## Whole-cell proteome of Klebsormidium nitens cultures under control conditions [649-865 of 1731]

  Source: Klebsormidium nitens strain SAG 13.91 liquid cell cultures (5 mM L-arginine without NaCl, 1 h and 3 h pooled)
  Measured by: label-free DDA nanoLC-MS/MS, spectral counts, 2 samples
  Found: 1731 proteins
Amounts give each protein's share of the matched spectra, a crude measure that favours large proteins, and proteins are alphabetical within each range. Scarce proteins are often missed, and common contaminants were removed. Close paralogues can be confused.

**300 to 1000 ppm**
  KFL_000020080, Sec-independent protein translocase protein TatA [A0A1Y1HM58]
  KFL_000030290, Succinate dehydrogenase [ubiquinone] iron-sulfur subunit, mitochondrial [A0A1Y1HH44]
  KFL_000040420, Aldehyde dehydrogenase [A0A1Y1HJV0]
  KFL_000060870, Six-hairpin glycosidase-like domain containing protein [A0A0U9I6E1]
  KFL_000080470, 60S ribosomal protein L21 [A0A1Y1HMB8]
  KFL_000090540, Zinc-binding oxidoreductase [A0A1Y1HQV4]
  KFL_000120570, Uncharacterized protein [A0A1Y1HN42]
  KFL_000150410, Acetyl-coenzyme A synthetase [A0A1Y1HPT9]
  KFL_000170030, Uncharacterized protein [A0A1Y1HQ08]
  KFL_000190330, PII protein [A0A1Y1HJU4]
  KFL_000190450, 60S ribosomal protein L30 [A0A1Y1HQI3]
  KFL_000200260, Secretion-associated RAS super family [A0A1Y1HJY6]
  KFL_000210080, DUF3598 domain-containing protein [A0A1Y1HMJ6]
  KFL_000210500, UDP-glucuronate decarboxylase [A0A1Y1HMN3]
  KFL_000220290, Plastid lipid-associated protein/fibrillin conserved domain-containing protein [A0A1Y1HT37]
  KFL_000240480, Calcium-activated chloride channel family member 4 [A0A1Y1HR97]
  KFL_000270520, N-acetyl-l-glutamate kinase [A0A1Y1HNI3]
  KFL_000290110, Pyruvate kinase [A0A1Y1HNP4]
  KFL_000300060, Prolyl endopeptidase [A0A0U9HTL5]
  KFL_000300090, Carbonic anhydrase [A0A0U9HIF9]
  KFL_000310420, PsaP-like photosystem I subunit [A0A1Y1HNZ3]
  KFL_000320380, Peptidase M20/M25/M40 family protein [A0A1Y1HLP4]
  KFL_000340140, phosphoenolpyruvate carboxylase [A0A1Y1HRJ6]
  KFL_000360150, SOUL heme-binding family protein [A0A1Y1HR99]
  KFL_000360310, Photosystem I subunit psaN [A0A1Y1HT35]
  KFL_000370050, Uncharacterized protein [A0A1Y1HRX5]
  KFL_000370150, Mago nashi family protein [A0A1Y1HRY0]
  KFL_000390350, Proteasome subunit alpha type [A0A1Y1HTJ3]
  KFL_000410190, High mobility group [A0A1Y1HMR6]
  KFL_000450170, Uncharacterized protein [A0A1Y1HST5]
  KFL_000460060, Thioredoxin domain-containing protein [A0A1Y1HN79]
  KFL_000460290, prolycopene isomerase [A0A1Y1HW98]
  KFL_000470070, Zn2+-binding dehydrogenase [A0A1Y1HPY1]
  KFL_000470100, Dolichyl-diphosphooligosaccharide--protein glycosyltransferase subunit 2 [A0A1Y1HUD2]
  KFL_000470130, Uncharacterized protein [A0A1Y1HSI1]
  KFL_000470220, alpha-L-fucosidase [A0A1Y1HSJ0]
  KFL_000520220, DUF1995 domain-containing protein [A0A1Y1HNY1]
  KFL_000550100, SKP1-like protein [A0A1Y1HTH0]
  KFL_000570290, Chaperonin-like RbcX protein [A0A0U9HID7]
  KFL_000580040, Uncharacterized protein [A0A1Y1HPR0]
  KFL_000580280, Ferredoxin [A0A1Y1HRB3]
  KFL_000580300, 26S proteasome non-ATPase regulatory subunit [A0A1Y1HPS7]
  KFL_000600280, GST N-terminal domain-containing protein [A0A1Y1HUR0]
  KFL_000670270, M13 family peptidase [A0A1Y1HUV6]
  KFL_000680190, dihydrolipoyllysine-residue succinyltransferase [A0A0U9HIS2]
  KFL_000680320, glycine--tRNA ligase [A0A0U9HIW5]
  KFL_000760060, Alpha/beta-Hydrolases superfamily protein [A0A1Y1HXL0]
  KFL_000780290, Eukaryotic translation initiation factor 3 subunit A [A0A1Y1HXU8]
  KFL_000790240, Plastocyanin [A0A1Y1HW24]
  KFL_000830030, Large ribosomal subunit protein uL5c [A0A1Y1HX26]
  KFL_000830360, V-type proton ATPase subunit C [A0A1Y1HSE0]
  KFL_000840180, Post-SET domain-containing protein [A0A1Y1HYG8]
  KFL_000880050, Geranylgeranyl diphosphate synthase type II [A0A1Y1HXK0]
  KFL_000910020, Rab family GTPase [A0A1Y1HXV1]
  KFL_000920220, Proteasome subunit beta [A0A0U9I707]
  KFL_000940090, Armadillo/beta-catenin-like repeat containing protein [A0A1Y1HXJ7]
  KFL_000970240, peptidylprolyl isomerase [A0A0U9HJA8]
  KFL_000980270, PB1 domain-containing protein [A0A0U9HRD1]
  KFL_001030070, NAD(P)-binding domain-containing protein [A0A1Y1HWL8]
  KFL_001030130, Phytoene dehydrogenase [A0A1Y1I235]
  KFL_001060150, Cyclophilin-like peptidyl-prolyl cis-trans isomerase family protein [A0A1Y1HWX6]
  KFL_001090040, Pyrroline-5-carboxylate reductase catalytic N-terminal domain-containing protein [A0A1Y1HUP7]
  KFL_001090130, 60S ribosomal protein L32 [A0A1Y1HUR5]
  KFL_001100350, PsbP family protein [A0A1Y1HZR7]
  KFL_001120120, Xylose isomerase [A0A1Y1I2W2]
  KFL_001160230, Maintenance of Photosystem II under High light 2 C-terminal domain-containing protein [A0A1Y1HZH4]
  KFL_001160240, Pyruvate kinase [A0A1Y1HVC7]
  KFL_001180140, Alpha-1,4 glucan phosphorylase [A0A1Y1HVJ4]
  KFL_001180310, NAD(P)-binding Rossmann-fold superfamily protein [A0A1Y1HY23]
  KFL_001200260, Rubisco LSMT substrate-binding domain-containing protein [A0A1Y1HY87]
  KFL_001240270, Ca2+ transporting ATPase [A0A1Y1I219]
  KFL_001250170, 60S ribosomal protein L12 [A0A1Y1I0Z3]
  KFL_001250200, 26S proteasome non-ATPase regulatory subunit 1 homolog [A0A1Y1HW03]
  KFL_001260170, Uncharacterized protein [A0A1Y1I278]
  KFL_001300090, glutamate--tRNA ligase [A0A1Y1I2H6]
  KFL_001370220, Chloroplast ribosomal protein L6 [A0A1Y1HZJ3]
  KFL_001420100, 40S ribosomal protein S2 [A0A1Y1HXB2]
  KFL_001480160, Rhodanese domain-containing protein [A0A1Y1I3X7]
  KFL_001510140, glutathione transferase [A0A1Y1I2U9]
  KFL_001520230, Uncharacterized protein [A0A1Y1HZE2]
  KFL_001730190, NAD(P)-binding Rossmann-fold superfamily protein [A0A1Y1I5N8]
  KFL_001740050, Right handed beta helix domain-containing protein [A0A1Y1I5Q6]
  KFL_001770120, peptidylprolyl isomerase [A0A1Y1I5X5]
  KFL_001770260, Thylakoid membrane protein slr0575 [A0A1Y1HZM9]
  KFL_001770290, Peptidylprolyl isomerase [A0A1Y1I108]
  KFL_001800080, RNA-binding KH domain-containing protein [A0A1Y1HZT9]
  KFL_001830170, Uncharacterized protein [A0A1Y1I4D4]
  KFL_001870050, Proteasome subunit beta [A0A1Y1I1N5]
  KFL_001930130, Elongation factor P (EF-P) family protein [A0A1Y1I0U7]
  KFL_002010140, NAD(P)-binding Rossmann-fold superfamily protein [A0A0U9HK44]
  KFL_002040130, Uncharacterized protein [A0A1Y1I1G8]
  KFL_002130190, Proteasome subunit alpha type [A0A1Y1I4Q8]
  KFL_002150230, Actin depolymerizing factor [A0A1Y1IA64]
  KFL_002220150, Peptidase M43 pregnancy-associated plasma-A domain-containing protein [A0A1Y1I7P8]
  KFL_002240020, NAD(P)-binding Rossmann-fold superfamily protein [A0A1Y1I6Z2]
  KFL_002250220, Karyopherin beta 1 [A0A1Y1I5L2]
  KFL_002280110, Alpha-amylase [A0A1Y1I9B1]
  KFL_002310130, BTB domain-containing protein [A0A1Y1I9G9]
  KFL_002310160, Kynurenine 3-monooxygenase [A0A1Y1I349]
  KFL_002330170, Prefoldin 2 [A0A1Y1I9L1]
  KFL_002350140, GRAM domain containing protein [A0A1Y1I7N4]
  KFL_002360070, NmrA-like domain-containing protein [A0A0U9HKE3]
  KFL_002400070, Plastid division protein FtsZ [A0A1Y1I3L9]
  KFL_002400120, Sphingosine Transfer Protein ACD11 homolog [A0A1Y1I3M3]
  KFL_002440090, Small ubiquitin-related modifier [A0A1Y1I530]
  KFL_002480180, Protein kinase-like domain containing protein [A0A1Y1I420]
  KFL_002550060, Uncharacterized protein [A0A1Y1I8R5]
  KFL_002560120, Arginase [A0A0U9HKY0]
  KFL_002590040, V-type proton ATPase subunit H [A0A1Y1IB01]
  KFL_002610170, Uncharacterized protein [A0A1Y1I9Y3]
  KFL_002630010, Uncharacterized protein [A0A1Y1IB57]
  KFL_002630170, Thioredoxin domain-containing protein [A0A1Y1I4U8]
  KFL_002690020, Photosystem I subunit VI [A0A1Y1IBH7]
  KFL_002750030, Diaminopimelate decarboxylase [A0A1Y1IBV2]
  KFL_002790050, Cytosolic sorting protein GGA2/TOM1 [A0A1Y1IC19]
  KFL_002850100, Uncharacterized protein [A0A1Y1ICC8]
  KFL_002870090, Catalase [A0A1Y1I619]
  KFL_002890160, peptidylprolyl isomerase [A0A1Y1IAJ1]
  KFL_002920010, 26S proteasome regulatory complex ATPase RPT4 [A0A1Y1I6A1]
  KFL_002960160, Glutathione S-transferase [A0A1Y1IBU2]
  KFL_002960170, ATP synthase subunit gamma, mitochondrial [A0A1Y1I9C6]
  KFL_002990080, X-Pro dipeptidyl-peptidase (S15 family) [A0A1Y1I6L6]
  KFL_002990140, Uncharacterized protein [A0A1Y1ID24]
  KFL_003000030, C2H2-type domain-containing protein [A0A1Y1IB07]
  KFL_003030150, CobW C-terminal domain-containing protein [A0A1Y1I9N4]
  KFL_003050080, Pectinesterase inhibitor domain-containing protein [A0A1Y1IDB3]
  KFL_003050130, Asparate aminotransferase [A0A1Y1IC79]
  KFL_003070170, SAP domain-containing protein [A0A1Y1IBD2]
  KFL_003100080, 6,7-dimethyl-8-ribityllumazine synthase [A0A1Y1ICH3]
  KFL_003190040, Photosystem I reaction center subunit V, chloroplastic [A0A1Y1I8N7]
  KFL_003250080, pyridoxal 5'-phosphate synthase (glutamine hydrolyzing) [A0A1Y1I7R5]
  KFL_003250190, Aldehyde dehydrogenase [A0A1Y1I7S4]
  KFL_003300040, Glutaredoxin domain-containing protein [A0A1Y1IDA7]
  KFL_003480030, Rhodanese domain-containing protein [A0A1Y1ID40]
  KFL_003580070, Putative DNA repair and recombination protein RecA [A0A1Y1I963]
  KFL_003650060, Calcium-transporting ATPase [A0A1Y1I9G8]
  KFL_003670020, ADP,ATP carrier protein [A0A1Y1IEZ4]
  KFL_003720060, beta-ketoacyl-[acyl-carrier-protein] synthase I [A0A1Y1I9S7]
  KFL_003780050, tripeptidyl-peptidase II [A0A1Y1IEG1]
  KFL_003780130, Uncharacterized protein [A0A1Y1IGG5]
  KFL_003950080, Uncharacterized protein [A0A1Y1IFZ2]
  KFL_004000060, Uncharacterized protein [A0A1Y1IBZ6]
  KFL_004020160, NAD(P)-binding Rossmann-fold superfamily protein [A0A1Y1IB36]
  KFL_004120200, Haloacid dehalogenase-like hydrolase (HAD) superfamily protein [A0A1Y1IE62]
  KFL_004130100, Sulfurtransferase [A0A1Y1IBB8]
  KFL_004140120, Ndh-O [A0A0U9HTJ9]
  KFL_004150050, Uncharacterized protein [A0A1Y1IGU6]
  KFL_004170010, Uricase [A0A1Y1ICI2]
  KFL_004170140, Uncharacterized protein [A0A1Y1IHX2]
  KFL_004190030, peptidylprolyl isomerase [A0A1Y1IEE0]
  KFL_004190050, Ultraviolet-B receptor UVR8 [A0A1Y1IBI5]
  KFL_004200020, Uridine 5'-monophosphate synthase [A0A1Y1II01]
  KFL_004210040, Proteasome subunit alpha type [A0A1Y1II10]
  KFL_004240010, P-loop containing nucleoside triphosphate hydrolases superfamily protein [A0A1Y1IFW5]
  KFL_004290050, NAD(P)-linked oxidoreductase [A0A1Y1IJY0]
  KFL_004350060, Syntaxin [A0A1Y1IIG7]
  KFL_004370020, 40S ribosomal protein S7 [A0A1Y1IEW1]
  KFL_004370090, Peptidyl-prolyl cis-trans isomerase [A0A1Y1IGA8]
  KFL_004410110, Chalcone-flavonone isomerase family protein [A0A1Y1IDB9]
  KFL_004450030, DUF1421 domain-containing protein [A0A1Y1IIT7]
  KFL_004510060, Proteasome subunit alpha type [A0A1Y1IGR1]
  KFL_004630070, diaminopimelate epimerase [A0A1Y1ID46]
  KFL_004660070, DnaJ heat shock family protein [A0A1Y1ID41]
  KFL_004740070, Uncharacterized protein [A0A1Y1IJZ3]
  KFL_005050020, Membrane-associated Zn-dependent proteases [A0A1Y1IE76]
  KFL_005380030, Dirigent protein [A0A1Y1ILR5]
  KFL_005480070, CBS domain-containing protein [A0A1Y1IG89]
  KFL_005550070, Ribosomal protein [A0A1Y1IFU7]
  KFL_005590050, Tetratricopeptide repeat like superfamily protein [A0A1Y1IGK2]
  KFL_005610020, Starch synthase, chloroplastic/amyloplastic [A0A1Y1IG07]
  KFL_005630110, RRM domain-containing protein [A0A1Y1INV8]
  KFL_005650020, CS domain-containing protein [A0A1Y1IG30]
  KFL_005760030, Malectin domain-containing protein [A0A1Y1IKE2]
  KFL_005790110, Uncharacterized protein [A0A1Y1IGF9]
  KFL_005910110, Ubiquitin-conjugating enzyme [A0A1Y1IMQ6]
  KFL_005920030, Rossmann-fold NAD-binding domain-containing protein [A0A1Y1IKT7]
  KFL_006040090, Eukaryotic translation initiation factor 3 subunit B [A0A1Y1IND9]
  KFL_006080050, 60S ribosomal protein L35 [A0A1Y1IL51]
  KFL_006540030, Thioredoxin domain-containing protein [A0A1Y1IM73]
  KFL_006570070, Malectin domain-containing protein [A0A1Y1IKB8]
  KFL_006580150, Uncharacterized protein [A0A1Y1II73]
  KFL_006790010, Uncharacterized protein [A0A1Y1IRJ0]
  KFL_006900090, Succinate dehydrogenase 5 [A0A1Y1IJE7]
  KFL_006930090, Uncharacterized protein [A0A1Y1INV9]
  KFL_007060020, GDP-mannose pyrophosphorylase [A0A1Y1IJ89]
  KFL_007130040, tryptophan synthase [A0A1Y1IJE5]
  KFL_007170050, Uncharacterized protein [A0A1Y1IS96]
  KFL_007190010, GST N-terminal domain-containing protein [A0A1Y1IQL2]
  KFL_007260050, Inner membrane ALBINO3 [A0A1Y1IJT0]
  KFL_007390060, Sucrose-phosphate synthase [A0A1Y1IM33]
  KFL_007760040, Sec1 family transport protein [A0A1Y1IKI3]
  KFL_007820010, Glutamate dehydrogenase [A0A1Y1IPL5]
  KFL_007990030, Uncharacterized protein [A0A1Y1IS93]
  KFL_008020080, Acyl carrier protein [A0A1Y1ITL3]
  KFL_008080030, Beta-galactosidase [A0A1Y1IS49]
  KFL_008120050, 6-phosphogluconolactonase [A0A1Y1IS64]
  KFL_008340010, Uncharacterized protein [A0A1Y1IR10]
  KFL_008390030, assimilatory sulfite reductase (ferredoxin) [A0A1Y1ILI5]
  KFL_008470050, ATPase AAA-type core domain-containing protein [A0A1Y1IQL3]
  KFL_008640020, CBS domain-containing protein [A0A1Y1IQT2]
  KFL_008640040, 40S ribosomal protein S15A [A0A1Y1IRG6]
  KFL_008910050, Nitrate reductase [A0A1Y1IM52]
  KFL_009120030, Coatomer subunit delta [A0A1Y1IPT1]
  KFL_009770030, Small nuclear ribonucleoprotein Sm D3 [A0A1Y1IU13]
  KFL_009870040, NAD(P)-binding Rossmann-fold superfamily protein [A0A1Y1IUJ2]
  KFL_009870050, AP-2 complex subunit alpha [A0A1Y1IVQ0]
  KFL_010070030, Eukaryotic translation initiation factor 3 subunit M [A0A1Y1IP27]
  KFL_010270010, CHAD domain-containing protein [A0A1Y1IW36]
  KFL_010480010, ATP-polyphosphate phosphotransferase [A0A1Y1IPH6]
  KFL_010660010, Late embryogenesis abundant protein [A0A1Y1IUR8]
  KFL_010880010, Protein kinase domain-containing protein [A0A1Y1IUY3]
  KFL_011240010, S-adenosyl-L-methionine dependent methyltransferases [A0A1Y1IWX1]
  KFL_011590030, 40S ribosomal protein S10 [A0A1Y1ITD4]
  KFL_013880010, PDZ domain-containing protein [A0A1Y1IQW8]
  ndhIb, NAD(P)H-quinone oxidoreductase subunit I, chloroplastic [A0A0U9HPU5]
  petB, Cytochrome b6 [A0A0U9HKU6]
  PFK, ATP-dependent 6-phosphofructokinase [A0A1Y1IQV5]